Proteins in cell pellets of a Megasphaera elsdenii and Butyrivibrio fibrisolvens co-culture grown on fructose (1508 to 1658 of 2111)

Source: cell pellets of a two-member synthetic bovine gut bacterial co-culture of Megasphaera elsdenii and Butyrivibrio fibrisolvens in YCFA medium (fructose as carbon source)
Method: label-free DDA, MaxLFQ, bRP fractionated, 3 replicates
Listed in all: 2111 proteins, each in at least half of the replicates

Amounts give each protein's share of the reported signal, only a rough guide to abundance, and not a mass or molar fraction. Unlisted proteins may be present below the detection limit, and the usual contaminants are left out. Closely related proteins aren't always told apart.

| Rank | Gene or accession | Protein name | Matched species | Amount (ppm) |
| --- | --- | --- | --- | --- |
| 1508 | SHH87993.1 | cell division protease FtsH | Butyrivibrio fibrisolvens | 46 |
| 1509 | AVO74316.1 | carbon starvation protein A | Megasphaera elsdenii | 46 |
| 1510 | SHI15216.1 | cell division topological specificity factor | Butyrivibrio fibrisolvens | 46 |
| 1511 | SHH42638.1 | DNA polymerase I | Butyrivibrio fibrisolvens | 46 |
| 1512 | AVO75373.1 | anaerobic sulfite reductase subunit AsrA | Megasphaera elsdenii | 46 |
| 1513 | SHI58143.1 | LD-carboxypeptidase LdcB, LAS superfamily | Butyrivibrio fibrisolvens | 46 |
| 1514 | AVO74999.1 | thiamine phosphate synthase | Megasphaera elsdenii | 46 |
| 1515 | SHH82556.1 | MoxR-like ATPase | Butyrivibrio fibrisolvens | 46 |
| 1516 | SHI40667.1 | uncharacterized protein, YigZ family | Butyrivibrio fibrisolvens | 46 |
| 1517 | SHI15765.1 | fructuronate reductase | Butyrivibrio fibrisolvens | 46 |
| 1518 | AVO74587.1 |  | Megasphaera elsdenii | 46 |
| 1519 | WP_014015942.1 | methyltransferase domain-containing protein | Megasphaera elsdenii | 46 |
| 1520 | SHI24479.1 | phenylacetate-CoA ligase | Butyrivibrio fibrisolvens | 45 |
| 1521 | SHH04570.1 | hypothetical protein SAMN02745229_00079 | Butyrivibrio fibrisolvens | 45 |
| 1522 | SHI04653.1 | replicative DNA helicase | Butyrivibrio fibrisolvens | 45 |
| 1523 | SHI21824.1 | L-amino acid N-acyltransferase YncA | Butyrivibrio fibrisolvens | 45 |
| 1524 | AVO74793.1 | transcriptional repressor NrdR | Megasphaera elsdenii | 45 |
| 1525 | WP_014015799.1 | NAD-dependent epimerase/dehydratase family protein | Megasphaera elsdenii | 45 |
| 1526 | AVO75119.1 | glycogen synthase GlgA | Megasphaera elsdenii | 45 |
| 1527 | SHI22488.1 | hypothetical protein SAMN02745229_02192 | Butyrivibrio fibrisolvens | 45 |
| 1528 | AVO73855.1 | aldehyde oxidase | Megasphaera elsdenii | 45 |
| 1529 | SHH41887.1 | orotate phosphoribosyltransferase | Butyrivibrio fibrisolvens | 45 |
| 1530 | SHI11432.1 | multiple sugar transport system substrate-binding protein | Butyrivibrio fibrisolvens | 45 |
| 1531 | SHH03328.1 | hypothetical protein SAMN02745229_00046 | Butyrivibrio fibrisolvens | 44 |
| 1532 | AVO75374.1 | anaerobic sulfite reductase subunit B | Megasphaera elsdenii | 44 |
| 1533 | SHH49143.1 | methyl-accepting chemotaxis protein | Butyrivibrio fibrisolvens | 44 |
| 1534 | SHH82864.1 | DNA-directed RNA polymerase, subunit RPC12/RpoP, contains C4-type Zn-finger | Butyrivibrio fibrisolvens | 44 |
| 1535 | AVO74936.1 | ATP-dependent sacrificial sulfur transferase LarE | Megasphaera elsdenii | 44 |
| 1536 | SHI59779.1 | 23S rRNA (cytidine1920-2'-O)/16S rRNA (cytidine1409-2'-O)-methyltransferase | Butyrivibrio fibrisolvens | 44 |
| 1537 | AVO73482.1 | serine dehydratase subunit alpha family protein | Megasphaera elsdenii | 44 |
| 1538 | SHH68513.1 | fructokinase | Butyrivibrio fibrisolvens | 44 |
| 1539 | SHI28078.1 | phosphoribosylaminoimidazolecarboxamide formyltransferase / IMP cyclohydrolase | Butyrivibrio fibrisolvens | 44 |
| 1540 | AVO73918.1 | ATP phosphoribosyltransferase regulatory subunit | Megasphaera elsdenii | 44 |
| 1541 | SHH87936.1 | MutS domain V | Butyrivibrio fibrisolvens | 44 |
| 1542 | SHH02520.1 | ABC-2 type transport system ATP-binding protein | Butyrivibrio fibrisolvens | 44 |
| 1543 | AVO74789.1 | UDP-N-acetylmuramate--L-alanine ligase | Megasphaera elsdenii | 43 |
| 1544 | SHI24196.1 | alanine racemase | Butyrivibrio fibrisolvens | 43 |
| 1545 | AVO74294.1 | sugar-binding transcriptional regulator | Megasphaera elsdenii | 43 |
| 1546 | AVO74673.1 | KH domain-containing protein | Megasphaera elsdenii | 43 |
| 1547 | SHI25278.1 | hypothetical protein SAMN02745229_02425 | Butyrivibrio fibrisolvens | 43 |
| 1548 | AVO74002.1 | thiazole synthase | Megasphaera elsdenii | 43 |
| 1549 | AVO74012.1 | iron-containing alcohol dehydrogenase | Megasphaera elsdenii | 43 |
| 1550 | SHI28872.1 | ornithine carbamoyltransferase | Butyrivibrio fibrisolvens | 43 |
| 1551 | SHJ06721.1 | hypothetical protein SAMN02745229_04050 | Butyrivibrio fibrisolvens | 43 |
| 1552 | SHI39675.1 | Formiminotetrahydrofolate cyclodeaminase | Butyrivibrio fibrisolvens | 43 |
| 1553 | SHI18686.1 | alpha-galactosidase | Butyrivibrio fibrisolvens | 43 |
| 1554 | AVO74326.1 | NAD(P)/FAD-dependent oxidoreductase | Megasphaera elsdenii | 43 |
| 1555 | SHI25315.1 | alanyl-tRNA synthetase | Butyrivibrio fibrisolvens | 43 |
| 1556 | SHH56848.1 | protein of unknown function | Butyrivibrio fibrisolvens | 43 |
| 1557 | SHI03554.1 | UDP-4-amino-4-deoxy-L-arabinose formyltransferase / UDP-glucuronic acid dehydrogenase (UDP-4-keto-hexauronic acid decarboxylating) | Butyrivibrio fibrisolvens | 42 |
| 1558 | AVO73744.1 | SAM-dependent DNA methyltransferase | Megasphaera elsdenii | 42 |
| 1559 | SHI95495.1 | amidophosphoribosyltransferase | Butyrivibrio fibrisolvens | 42 |
| 1560 | SHH89690.1 | Response regulator receiver domain-containing protein | Butyrivibrio fibrisolvens | 42 |
| 1561 | SHI28357.1 | Ig-like domain (group 2) | Butyrivibrio fibrisolvens | 42 |
| 1562 | AVO74909.1 | threonylcarbamoyl-AMP synthase | Megasphaera elsdenii | 42 |
| 1563 | AVO75386.1 | pyridoxamine 5-phosphate oxidase | Megasphaera elsdenii | 42 |
| 1564 | AVO75540.1 | ribonuclease M5 | Megasphaera elsdenii | 42 |
| 1565 | AVO74695.1 | DUF4041 domain-containing protein | Megasphaera elsdenii | 42 |
| 1566 | SHH03514.1 | phosphate starvation-inducible protein PhoH | Butyrivibrio fibrisolvens | 42 |
| 1567 | SHI73318.1 | DNA-binding transcriptional activator of the SARP family | Butyrivibrio fibrisolvens | 42 |
| 1568 | SHI17719.1 | histidinol-phosphate aminotransferase | Butyrivibrio fibrisolvens | 42 |
| 1569 | AVO74845.1 | nucleoside kinase | Megasphaera elsdenii | 42 |
| 1570 | AVO75204.1 | NAD-dependent DNA ligase LigA | Megasphaera elsdenii | 42 |
| 1571 | SHI72168.1 | nicotinate-nucleotide pyrophosphorylase [carboxylating] | Butyrivibrio fibrisolvens | 42 |
| 1572 | SHI13019.1 | capsular exopolysaccharide family | Butyrivibrio fibrisolvens | 42 |
| 1573 | SHI52717.1 | phosphate:Na+ symporter | Butyrivibrio fibrisolvens | 42 |
| 1574 | SHI24588.1 | hypothetical protein SAMN02745229_02364 | Butyrivibrio fibrisolvens | 42 |
| 1575 | AVO75210.1 | dTDP-4-dehydrorhamnose reductase | Megasphaera elsdenii | 42 |
| 1576 | SHJ07558.1 | putative two-component system response regulator | Butyrivibrio fibrisolvens | 42 |
| 1577 | SHI16050.1 | Putative transposase, YhgA-like | Butyrivibrio fibrisolvens | 41 |
| 1578 | AVO73927.1 | Appr-1-p processing protein | Megasphaera elsdenii | 41 |
| 1579 | SHI12672.1 | hypothetical protein SAMN02745229_01552 | Butyrivibrio fibrisolvens | 41 |
| 1580 | SHJ10293.1 | ATP-binding cassette, subfamily B | Butyrivibrio fibrisolvens | 41 |
| 1581 | AVO74402.1 | MBL fold hydrolase | Megasphaera elsdenii | 41 |
| 1582 | SHI25970.1 | 16S rRNA (adenine1518-N6/adenine1519-N6)-dimethyltransferase | Butyrivibrio fibrisolvens | 41 |
| 1583 | AVO74603.1 | 3-deoxy-7-phosphoheptulonate synthase | Megasphaera elsdenii | 41 |
| 1584 | SHI66880.1 | Methyltransferase domain-containing protein | Butyrivibrio fibrisolvens | 41 |
| 1585 | AVO75327.1 | 23S rRNA (adenine(2503)-C(2))-methyltransferase RlmN | Megasphaera elsdenii | 41 |
| 1586 | AVO73997.1 | hypothetical protein C6362_03020 | Megasphaera elsdenii | 41 |
| 1587 | AVO74120.1 | nitrogen fixation protein NifH | Megasphaera elsdenii | 41 |
| 1588 | SHI20497.1 | carboxyl-terminal processing protease | Butyrivibrio fibrisolvens | 41 |
| 1589 | SHI28506.1 | Flagellin FlgL | Butyrivibrio fibrisolvens | 41 |
| 1590 | AVO73831.1 | FAD-binding oxidoreductase | Megasphaera elsdenii | 41 |
| 1591 | AVO74487.1 | copper amine oxidase N-terminal domain-containing protein | Megasphaera elsdenii | 40 |
| 1592 | AVO73986.1 | hypothetical protein C6362_02950 | Megasphaera elsdenii | 40 |
| 1593 | SHI46116.1 | D-methionine transport system ATP-binding protein | Butyrivibrio fibrisolvens | 40 |
| 1594 | SHI38486.1 | alpha-galactosidase | Butyrivibrio fibrisolvens | 40 |
| 1595 | SHI04700.1 | zinc-ribbon domain-containing protein | Butyrivibrio fibrisolvens | 40 |
| 1596 | SHI86668.1 | hypothetical protein SAMN02745229_03754 | Butyrivibrio fibrisolvens | 40 |
| 1597 | AVO74498.1 | ornithine decarboxylase | Megasphaera elsdenii | 40 |
| 1598 | SHI56726.1 | Protein of unknown function | Butyrivibrio fibrisolvens | 40 |
| 1599 | SHI27125.1 | methionyl aminopeptidase | Butyrivibrio fibrisolvens | 40 |
| 1600 | SHI15774.1 | mannonate dehydratase | Butyrivibrio fibrisolvens | 40 |
| 1601 | SHI18616.1 | dihydroneopterin aldolase / 2-amino-4-hydroxy-6-hydroxymethyldihydropteridine diphosphokinase | Butyrivibrio fibrisolvens | 40 |
| 1602 | CS1B02G249000.1 |  |  | 40 |
| 1603 | SHI15689.1 | DNA topoisomerase-1 | Butyrivibrio fibrisolvens | 40 |
| 1604 | SHI15143.1 | homoserine O-succinyltransferase | Butyrivibrio fibrisolvens | 40 |
| 1605 | SHH83675.1 | septum formation protein | Butyrivibrio fibrisolvens | 40 |
| 1606 | SHI82399.1 | xylan 1,4-beta-xylosidase | Butyrivibrio fibrisolvens | 40 |
| 1607 | SHI22495.1 | hypothetical protein SAMN02745229_02193 | Butyrivibrio fibrisolvens | 39 |
| 1608 | SHH48654.1 | L-threonine aldolase | Butyrivibrio fibrisolvens | 39 |
| 1609 | SHI28519.1 | flagellar hook-associated protein 1 FlgK | Butyrivibrio fibrisolvens | 39 |
| 1610 | SHI88619.1 | UDP-N-acetylglucosamine 2-epimerase (non-hydrolysing) | Butyrivibrio fibrisolvens | 39 |
| 1611 | SHI04039.1 | N-acylneuraminate cytidylyltransferase | Butyrivibrio fibrisolvens | 39 |
| 1612 | SHI21902.1 | alpha-glucosidase | Butyrivibrio fibrisolvens | 39 |
| 1613 | CS5B02G496000.1 |  |  | 39 |
| 1614 | AVO75433.1 | VWA domain-containing protein | Megasphaera elsdenii | 39 |
| 1615 | SHH52500.1 | ATP-binding cassette, subfamily B | Butyrivibrio fibrisolvens | 39 |
| 1616 | SHI20707.1 | cysteine desulfurase | Butyrivibrio fibrisolvens | 39 |
| 1617 | SHI03398.1 | asparagine synthase (glutamine-hydrolysing) | Butyrivibrio fibrisolvens | 39 |
| 1618 | SHI28314.1 | Methyltransferase domain-containing protein | Butyrivibrio fibrisolvens | 39 |
| 1619 | SHI92549.1 | hypothetical protein SAMN02745229_03849 | Butyrivibrio fibrisolvens | 39 |
| 1620 | AVO73863.1 | thiamine-binding protein | Megasphaera elsdenii | 39 |
| 1621 | SHI18551.1 | 2',3'-cyclic-nucleotide 2'-phosphodiesterase / 3'-nucleotidase | Butyrivibrio fibrisolvens | 39 |
| 1622 | SHI28380.1 | hypothetical protein SAMN02745229_02751 | Butyrivibrio fibrisolvens | 39 |
| 1623 | SHI95775.1 | glutamine synthetase | Butyrivibrio fibrisolvens | 39 |
| 1624 | SHI25865.1 | histidine triad (HIT) family protein | Butyrivibrio fibrisolvens | 39 |
| 1625 | AVO73828.1 | phosphatase | Megasphaera elsdenii | 39 |
| 1626 | SHI17454.1 | flagellar protein FlaG | Butyrivibrio fibrisolvens | 39 |
| 1627 | SHI25948.1 | flagellin | Butyrivibrio fibrisolvens | 38 |
| 1628 | SHH94243.1 | Predicted component of the ribosome quality control (RQC) complex, YloA/Tae2 family, contains fibronectin-binding (FbpA) and DUF814 domains | Butyrivibrio fibrisolvens | 38 |
| 1629 | SHI23166.1 | N-acetylmuramoyl-L-alanine amidase | Butyrivibrio fibrisolvens | 38 |
| 1630 | AVO75107.1 | UDP-galactopyranose mutase | Megasphaera elsdenii | 38 |
| 1631 | SHH68169.1 | Hydrogenase maturation factor | Butyrivibrio fibrisolvens | 38 |
| 1632 | SHI15579.1 | Protein of unknown function | Butyrivibrio fibrisolvens | 38 |
| 1633 | SHH43655.1 | GTP-binding protein LepA | Butyrivibrio fibrisolvens | 38 |
| 1634 | AVO74916.1 | 50S ribosomal protein L13 | Megasphaera elsdenii | 38 |
| 1635 | SHI25540.1 | glycine hydroxymethyltransferase | Butyrivibrio fibrisolvens | 38 |
| 1636 | SHI17533.1 | 2-C-methyl-D-erythritol 4-phosphate cytidylyltransferase | Butyrivibrio fibrisolvens | 38 |
| 1637 | SHI44052.1 | hypothetical protein SAMN02745229_03098 | Butyrivibrio fibrisolvens | 38 |
| 1638 | AVO73483.1 | UDP-N-acetylmuramate dehydrogenase | Megasphaera elsdenii | 37 |
| 1639 | AVO75408.1 | NAD(P)-dependent oxidoreductase | Megasphaera elsdenii | 37 |
| 1640 | AVO74111.1 | nitrogen fixation protein NifH | Megasphaera elsdenii | 37 |
| 1641 | SHI38116.1 | mannose-6-phosphate isomerase, type 1 | Butyrivibrio fibrisolvens | 37 |
| 1642 | SHH41753.1 | hypothetical protein SAMN02745229_00392 | Butyrivibrio fibrisolvens | 37 |
| 1643 | SHI29737.1 | alpha-L-fucosidase | Butyrivibrio fibrisolvens | 37 |
| 1644 | AVO75520.1 | penicillin-binding protein 2 | Megasphaera elsdenii | 37 |
| 1645 | AVO74925.1 | S-layer homology domain-containing protein | Megasphaera elsdenii | 37 |
| 1646 | SHH67167.1 | methyl-accepting chemotaxis protein | Butyrivibrio fibrisolvens | 37 |
| 1647 | AVO74987.1 |  | Megasphaera elsdenii | 37 |
| 1648 | SHH13468.1 | Pentapeptide repeat-containing protein | Butyrivibrio fibrisolvens | 37 |
| 1649 | AVO74456.1 | protein tyrosine phosphatase | Megasphaera elsdenii | 37 |
| 1650 | AVO73686.1 | amino acid permease | Megasphaera elsdenii | 37 |
| 1651 | SHI25259.1 | hypothetical protein SAMN02745229_02422 | Butyrivibrio fibrisolvens | 37 |
| 1652 | SHI26106.1 | hypothetical protein SAMN02745229_02526 | Butyrivibrio fibrisolvens | 37 |
| 1653 | SHH42400.1 | Acyl-CoA synthetase (AMP-forming)/AMP-acid ligase II | Butyrivibrio fibrisolvens | 37 |
| 1654 | SHH07044.1 | Cupin domain-containing protein | Butyrivibrio fibrisolvens | 36 |
| 1655 | SHH93594.1 | Predicted acetyltransferase | Butyrivibrio fibrisolvens | 36 |
| 1656 | SHI25265.1 | uncharacterized protein, PH0010 family/AmmeMemoRadiSam system protein A/AmmeMemoRadiSam system protein B | Butyrivibrio fibrisolvens | 36 |
| 1657 | SHI17648.1 | raffinose/stachyose/melibiose transport system permease protein | Butyrivibrio fibrisolvens | 36 |
| 1658 | AVO75235.1 | methionine ABC transporter ATP-binding protein | Megasphaera elsdenii | 36 |